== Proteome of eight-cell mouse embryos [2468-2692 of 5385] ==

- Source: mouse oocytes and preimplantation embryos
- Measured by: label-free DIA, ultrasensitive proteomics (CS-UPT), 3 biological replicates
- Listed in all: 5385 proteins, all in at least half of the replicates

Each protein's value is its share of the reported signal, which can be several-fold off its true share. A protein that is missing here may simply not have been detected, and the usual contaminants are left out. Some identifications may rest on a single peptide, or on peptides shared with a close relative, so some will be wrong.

gene	protein	amount (ppm)	found in
Acadm	Medium-chain specific acyl-CoA dehydrogenase, mitochondrial	45	3/3
Pdp1	[Pyruvate dehydrogenase [acetyl-transferring]]-phosphatase 1, mitochondrial	45	3/3
Mrps28	Small ribosomal subunit protein bS1m	45	3/3
Pcmt1	Protein-L-isoaspartate(D-aspartate) O-methyltransferase	45	3/3
Htt	Huntingtin	45	3/3
Ift22	Intraflagellar transport protein 22 homolog	45	3/3
Dbi	Acyl-CoA-binding protein	45	3/3
Ehd2	EH domain-containing protein 2	44	3/3
Paip2b	Polyadenylate-binding protein-interacting protein 2B	44	3/3
Rab32	Ras-related protein Rab-32	44	3/3
Rela	Transcription factor p65	44	3/3
Rnh1	Ribonuclease inhibitor	44	3/3
Sdcbp2	Syntenin-2	44	3/3
Pum1	Pumilio homolog 1	44	3/3
Yipf4	Protein YIPF4	44	3/3
Prpf40a	Pre-mRNA-processing factor 40 homolog A	44	3/3
Aqr	RNA helicase aquarius	44	3/3
Stk24	Serine/threonine-protein kinase 24	44	3/3
Csnk1e	Casein kinase I isoform epsilon	44	3/3
Trappc4	Trafficking protein particle complex subunit 4	44	3/3
Polr1f	DNA-directed RNA polymerase I subunit RPA43	44	3/3
Spp2	Secreted phosphoprotein 24	44	3/3
F10	Coagulation factor X	44	3/3
Gtf2f1	General transcription factor IIF subunit 1	44	3/3
Otulin	Ubiquitin thioesterase otulin	44	3/3
Plrg1	Pleiotropic regulator 1	44	3/3
Abcc1	Multidrug resistance-associated protein 1	44	3/3
Smpd4	Sphingomyelin phosphodiesterase 4	44	3/3
Zc3h11a	Zinc finger CCCH domain-containing protein 11A	44	3/3
Slc35f6	Solute carrier family 35 member F6	44	3/3
Arfgap3	ADP-ribosylation factor GTPase-activating protein 3	44	3/3
Tfap2c	Transcription factor AP-2 gamma	44	3/3
Ubxn6	UBX domain-containing protein 6	44	3/3
Fibp	Acidic fibroblast growth factor intracellular-binding protein	44	3/3
Bcl2l14	Apoptosis facilitator Bcl-2-like protein 14	44	3/3
Tkfc	Triokinase/FMN cyclase	44	3/3
Vps52	Vacuolar protein sorting-associated protein 52 homolog	44	3/3
Umps	Uridine 5'-monophosphate synthase	44	3/3
Ndufs7	NADH dehydrogenase [ubiquinone] iron-sulfur protein 7, mitochondrial	44	3/3
Magi1	Membrane-associated guanylate kinase, WW and PDZ domain-containing protein 1	44	3/3
Ttc17	Tetratricopeptide repeat protein 17	44	2/3
Ccs	Copper chaperone for superoxide dismutase	44	3/3
Cstf1	Cleavage stimulation factor subunit 1	44	3/3
Zfyve16	Zinc finger FYVE domain-containing protein 16	43	2/3
Capns1	Calpain small subunit 1	43	3/3
Mtus1	Microtubule-associated tumor suppressor 1 homolog	43	3/3
Tarbp2	RISC-loading complex subunit TARBP2	43	3/3
Cog7	Conserved oligomeric Golgi complex subunit 7	43	3/3
Dhcr7	7-dehydrocholesterol reductase	43	3/3
Poldip2	Polymerase delta-interacting protein 2	43	3/3
Gk5	Glycerol kinase 5	43	3/3
Llgl1	Lethal(2) giant larvae protein homolog 1	43	3/3
Srgap2	SLIT-ROBO Rho GTPase-activating protein 2	43	3/3
Natd1	Protein NATD1	43	3/3
Dicer1	Endoribonuclease Dicer	43	3/3
Mavs	Mitochondrial antiviral-signaling protein	43	3/3
Xrcc4	DNA repair protein XRCC4	43	3/3
Pola2	DNA polymerase alpha subunit B	43	3/3
Slc15a4	Solute carrier family 15 member 4	43	3/3
Raly	RNA-binding protein Raly	43	3/3
Lsm14a	Protein LSM14 homolog A	43	3/3
Zmym4	Zinc finger MYM-type protein 4	43	2/3
Plekhf2	Pleckstrin homology domain-containing family F member 2	43	3/3
Dppa4	Developmental pluripotency-associated protein 4	43	3/3
Ddx52	Probable ATP-dependent RNA helicase DDX52	43	3/3
Fig4	Polyphosphoinositide phosphatase	43	3/3
Gpaa1	GPI-anchor transamidase component GPAA1	43	3/3
Noc4l	Nucleolar complex protein 4 homolog	43	3/3
Plec	Plectin	43	3/3
Arfgap2	ADP-ribosylation factor GTPase-activating protein 2	43	3/3
Shtn1	Shootin-1	43	3/3
Pygl	Glycogen phosphorylase, liver form	43	3/3
Tut1	Speckle targeted PIP5K1A-regulated poly(A) polymerase	43	3/3
Ca14	Carbonic anhydrase 14	43	3/3
Mrpl43	Large ribosomal subunit protein mL43	43	3/3
Atp1a4	Sodium/potassium-transporting ATPase subunit alpha-4	43	3/3
Exosc4	Exosome complex component RRP41	43	3/3
Ppfia2	Liprin-alpha-2	43	3/3
Pam16	Mitochondrial import inner membrane translocase subunit TIM16	42	3/3
Slc25a17	Peroxisomal membrane protein PMP34	42	3/3
Pld3	5'-3' exonuclease PLD3	42	3/3
Srp54	Signal recognition particle subunit SRP54	42	3/3
Tcl1b4	Protein TCL1B4	42	3/3
Gosr2	Golgi SNAP receptor complex member 2	42	3/3
Ska3	SKA complex subunit 3	42	3/3
Chmp5	Charged multivesicular body protein 5	42	3/3
Mtrex	Exosome RNA helicase MTR4	42	3/3
Hdgf	Hepatoma-derived growth factor	42	3/3
Accsl	Probable inactive 1-aminocyclopropane-1-carboxylate synthase-like protein 2	42	3/3
Fyco1	FYVE and coiled-coil domain-containing protein 1	42	3/3
Srprb	Signal recognition particle receptor subunit beta	42	3/3
Cyrib	CYFIP-related Rac1 interactor B	42	3/3
Rfk	Riboflavin kinase	42	3/3
Ppp2r2a	Serine/threonine-protein phosphatase 2A 55 kDa regulatory subunit B alpha isoform	42	3/3
Rwdd1	RWD domain-containing protein 1	42	3/3
Pin1	Peptidyl-prolyl cis-trans isomerase NIMA-interacting 1	42	3/3
Wdr81	WD repeat-containing protein 81	42	3/3
Nudt7	Peroxisomal coenzyme A diphosphatase NUDT7	42	3/3
Hic2	Hypermethylated in cancer 2 protein	42	3/3
Tmem245	Transmembrane protein 245	42	3/3
Eps8	Epidermal growth factor receptor kinase substrate 8	42	3/3
Stxbp6	Syntaxin-binding protein 6	42	3/3
Il17ra	Interleukin-17 receptor A	42	3/3
Kif4	Chromosome-associated kinesin KIF4	42	3/3
Kdm6a	Lysine-specific demethylase 6A	42	3/3
Smap1	Stromal membrane-associated protein 1	42	3/3
Dnajb11	DnaJ homolog subfamily B member 11	42	3/3
Eif4e1b	Eukaryotic translation initiation factor 4E type 1B	42	3/3
Ier3ip1	Immediate early response 3-interacting protein 1	42	2/3
Exosc3	Exosome complex component RRP40	42	3/3
Tollip	Toll-interacting protein	42	3/3
Ergic3	Endoplasmic reticulum-Golgi intermediate compartment protein 3	42	3/3
Gtf2a2	Transcription initiation factor IIA subunit 2	42	3/3
H2bc1	Histone H2B type 1-A	42	3/3
Ubac2	Ubiquitin-associated domain-containing protein 2	42	3/3
Fntb	Protein farnesyltransferase subunit beta	42	3/3
Zranb2	Zinc finger Ran-binding domain-containing protein 2	41	3/3
Ssr4	Translocon-associated protein subunit delta	41	3/3
Spdl1	Protein Spindly	41	3/3
Vcan	Versican core protein	41	3/3
Smu1	WD40 repeat-containing protein SMU1	41	3/3
Arpc5	Actin-related protein 2/3 complex subunit 5	41	3/3
Epb41l3	Band 4.1-like protein 3	41	3/3
Olah	S-acyl fatty acid synthase thioesterase, medium chain	41	3/3
Clcc1	Chloride channel CLIC-like protein 1	41	3/3
Dctn4	Dynactin subunit 4	41	3/3
Mon1a	Vacuolar fusion protein MON1 homolog A	41	3/3
Carm1	Histone-arginine methyltransferase CARM1	41	3/3
Nrbf2	Nuclear receptor-binding factor 2	41	3/3
Nfu1	NFU1 iron-sulfur cluster scaffold homolog, mitochondrial	41	3/3
Acaa1b	3-ketoacyl-CoA thiolase B, peroxisomal	41	3/3
Vcpkmt	Protein N-lysine methyltransferase METTL21D	41	3/3
Prxl2a	Peroxiredoxin-like 2A	41	3/3
Fis1	Mitochondrial fission 1 protein	41	3/3
Ern1	Serine/threonine-protein kinase/endoribonuclease IRE1	41	3/3
Prkag1	5'-AMP-activated protein kinase subunit gamma-1	41	3/3
Rnf11	RING finger protein 11	41	3/3
Sbno1	Protein strawberry notch homolog 1	41	3/3
Ncaph	Condensin complex subunit 2	41	3/3
Hspb1	Heat shock protein beta-1	41	3/3
Rnps1	RNA-binding protein with serine-rich domain 1	41	3/3
Nemp1	Nuclear envelope integral membrane protein 1	41	3/3
Ipcef1	Interactor protein for cytohesin exchange factors 1	41	3/3
Tmem43	Transmembrane protein 43	41	3/3
Mcub	Calcium uniporter regulatory subunit MCUb, mitochondrial	41	3/3
Fam91a1	Protein FAM91A1	41	3/3
Odr4	Protein odr-4 homolog	41	3/3
Kit	Mast/stem cell growth factor receptor Kit	41	3/3
Amt	Aminomethyltransferase, mitochondrial	41	3/3
Xrcc1	DNA repair protein XRCC1	41	3/3
Afap1l2	Actin filament-associated protein 1-like 2	41	3/3
Dnajc2	DnaJ homolog subfamily C member 2	41	3/3
Timm9	Mitochondrial import inner membrane translocase subunit Tim9	40	3/3
Snu13	NHP2-like protein 1	40	3/3
Lin7c	Protein lin-7 homolog C	40	3/3
Tmed3	Transmembrane emp24 domain-containing protein 3	40	3/3
Slc25a11	Mitochondrial 2-oxoglutarate/malate carrier protein	40	3/3
Pcm1	Pericentriolar material 1 protein	40	3/3
Mrps34	Small ribosomal subunit protein mS34	40	3/3
Myo5a	Unconventional myosin-Va	40	3/3
Trim33	E3 ubiquitin-protein ligase TRIM33	40	3/3
Exosc5	Exosome complex component RRP46	40	3/3
Tor1aip1	Torsin-1A-interacting protein 1	40	3/3
Snx15	Sorting nexin-15	40	3/3
Psph	Phosphoserine phosphatase	40	3/3
Snx11	Sorting nexin-11	40	3/3
Ngef	Ephexin-1	40	3/3
Tsfm	Elongation factor Ts, mitochondrial	40	3/3
Tmem9	Proton-transporting V-type ATPase complex assembly regulator TMEM9	40	3/3
Rnf170	E3 ubiquitin-protein ligase RNF170	40	3/3
Nemf	Ribosome quality control complex subunit NEMF	40	3/3
Timm23	Mitochondrial import inner membrane translocase subunit Tim23	40	3/3
Dennd11	DENN domain-containing protein 11	40	3/3
Fam234a	Protein FAM234A	40	3/3
Rab11fip1	Rab11 family-interacting protein 1	40	3/3
Lmnb2	Lamin-B2	40	3/3
Med17	Mediator of RNA polymerase II transcription subunit 17	40	3/3
Tnpo3	Transportin-3	40	3/3
Gcc2	GRIP and coiled-coil domain-containing protein 2	40	3/3
Dennd10	DENN domain-containing protein 10	40	2/3
Cwc27	Spliceosome-associated protein CWC27 homolog	40	3/3
Top3b	DNA topoisomerase 3-beta-1	40	3/3
Sirt2	NAD-dependent protein deacetylase sirtuin-2	40	3/3
Eif3m	Eukaryotic translation initiation factor 3 subunit M	40	3/3
Get4	Golgi to ER traffic protein 4 homolog	40	3/3
Mrpl55	Large ribosomal subunit protein mL55	40	3/3
Tox4	TOX high mobility group box family member 4	40	3/3
Znrd2	Protein ZNRD2	40	3/3
H2bc26/H2bu2	Histone H2B type 3-B	40	3/3
Gdap2	Ganglioside-induced differentiation-associated protein 2	40	3/3
Casc3	Protein CASC3	40	3/3
Fhad1	Forkhead-associated domain-containing protein 1	40	2/3
Adgrg1	Adhesion G-protein coupled receptor G1	40	3/3
Ncoa5	Nuclear receptor coactivator 5	40	3/3
Arf6	ADP-ribosylation factor 6	40	3/3
Slain1	SLAIN motif-containing protein 1	40	3/3
Eed	Polycomb protein EED	40	3/3
Mad1l1	Mitotic spindle assembly checkpoint protein MAD1	40	3/3
Washc4	WASH complex subunit 4	40	3/3
Ttl	Tubulin--tyrosine ligase	40	3/3
Sde2	Splicing regulator SDE2	40	3/3
Slk	STE20-like serine/threonine-protein kinase	39	3/3
Nol11	Nucleolar protein 11	39	3/3
Hk1	Hexokinase-1	39	3/3
Seh1l	Nucleoporin SEH1	39	3/3
Sergef	Secretion-regulating guanine nucleotide exchange factor	39	3/3
Dhx29	ATP-dependent RNA helicase DHX29	39	3/3
Lyar	Cell growth-regulating nucleolar protein	39	3/3
Washc2	WASH complex subunit 2	39	3/3
Trappc2l	Trafficking protein particle complex subunit 2-like protein	39	3/3
Armc6	Armadillo repeat-containing protein 6	39	3/3
Whamm	WASP homolog-associated protein with actin, membranes and microtubules	39	3/3
Cbl	E3 ubiquitin-protein ligase CBL	39	3/3
Rrp15	RRP15-like protein	39	3/3
Pak4	Serine/threonine-protein kinase PAK 4	39	3/3
Msh4	MutS protein homolog 4	39	3/3
Dock9	Dedicator of cytokinesis protein 9	39	3/3
Gorasp1	Golgi reassembly-stacking protein 1	39	3/3
Ik	Protein Red	39	3/3
Atl3	Atlastin-3	39	3/3
Dclk1	Serine/threonine-protein kinase DCLK1	39	3/3
Cecr2	Chromatin remodeling regulator CECR2	39	3/3
Sil1	Nucleotide exchange factor SIL1	39	3/3
Acin1	Apoptotic chromatin condensation inducer in the nucleus	39	3/3
Szrd1	SUZ RNA-binding domain-containing	39	3/3